## Mus musculus Zfyve28 – Lateral signaling target protein 2 homolog [Q6ZPK7]

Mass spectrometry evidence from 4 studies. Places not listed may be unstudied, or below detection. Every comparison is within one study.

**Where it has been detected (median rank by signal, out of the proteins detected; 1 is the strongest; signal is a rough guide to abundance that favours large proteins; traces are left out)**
* striatum: no. 4000 of 8800 (1 study)
* retina: no. 4000 of 7300 (1 study)
* CD8+ T cells: no. 4300 of 7700 (1 study)
* hippocampus: no. 4700 of 7300 (1 study)